Cht10 (Probable chitinase 10), Drosophila melanogaster

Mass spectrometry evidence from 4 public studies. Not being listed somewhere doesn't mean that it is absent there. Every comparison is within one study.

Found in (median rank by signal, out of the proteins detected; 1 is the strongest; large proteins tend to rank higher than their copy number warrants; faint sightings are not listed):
- trachea: no. 12 of 700 (1 study)
- prepupa: no. 1100 of 6900 (1 study)
- larva: no. 2200 of 5100 (2 studies, 2200 to 2300)

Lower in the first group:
- salm knockdown vs wild type — indirect flight muscles of adult Drosophila melanogaster — 1.9× (n=2)
- heterozygous dilp1 mutation vs mtDNA mutator alone — whole third instar Drosophila melanogaster larvae — 2.3× (n=4)